**Canis lupus ATP2B4 – Calcium-transporting ATPase**

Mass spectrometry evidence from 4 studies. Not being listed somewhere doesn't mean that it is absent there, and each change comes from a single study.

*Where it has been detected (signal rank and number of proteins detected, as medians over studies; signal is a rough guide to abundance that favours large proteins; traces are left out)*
• endothelial colony-forming cells | rank 910 of 7200 (1 study)
• mammary tumor | rank 950 of 2000 (1 study)

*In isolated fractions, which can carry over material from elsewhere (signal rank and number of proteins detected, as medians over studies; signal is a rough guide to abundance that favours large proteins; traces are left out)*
• dog uterine stromal cells, extracellular vesicles | rank 300 of 2200 (1 study)

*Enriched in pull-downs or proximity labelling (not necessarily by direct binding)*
• anti-GFP pull-downs from MDCK-C7 cells expressing tagged human claudins or GFP; claudin 11 pull-down vs GFP alone: 2.3× (n=4)
• anti-GFP pull-downs from MDCK-C7 cells expressing tagged human claudins or GFP; claudin 12 pull-down vs GFP alone: 2.2× (n=4)